Title: Human infant feces at 6 months of age compared with stool collected at birth

Infants from a community birth cohort in Dhaka, Bangladesh, gave stool samples within the first days after delivery and again at scheduled visits through early childhood. Meconium and early stool reflect material accumulated before birth and maternal and fetal metabolism, while later stool is shaped by diet and the developing gut microbiota.

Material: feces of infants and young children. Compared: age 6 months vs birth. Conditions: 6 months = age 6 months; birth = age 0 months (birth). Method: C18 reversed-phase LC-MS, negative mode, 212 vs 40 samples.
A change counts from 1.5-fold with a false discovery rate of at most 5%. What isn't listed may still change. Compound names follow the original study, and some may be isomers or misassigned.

Of 76 compounds tested, 10 were higher and 8 lower in “6 months” than in “birth”.

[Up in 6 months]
* Phenyllactic acid	13×
* Phytanic acid	7×
* N-Formylmethionine	5.7×
* Chenodeoxycholic acid	5.1×
* Cholic acid	4.5×
* alpha-Linolenic acid	4×
* Docosapentaenoic acid	3.6×
* N-Acetyltyrosine	3.2×
* 9,10-DiHOME	3.1×
* N-Acetylalanine	2.9×

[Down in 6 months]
* Taurohyodeoxycholic acid or Tauroursodeoxycholic acid	250×
* Taurochenodeoxycholic acid	56×
* Taurocholic acid	46×
* Glycocholic acid	17×
* Pregnenolone sulfate	14×
* DHEA sulfate	12×
* Ribothymidine	11×
* 2-Hydroxyhexadecanoic acid	5.3×

Conjugated bile acids such as taurocholic and taurochenodeoxycholic acid drop sharply while their unconjugated forms rise, a signature of bacterial deconjugation. Pregnenolone sulfate and DHEA sulfate, steroid sulfates made in large amounts by the fetal adrenal gland, are much lower at six months than at birth. Phenyllactic acid, made by lactic acid bacteria including bifidobacteria, rises strongly.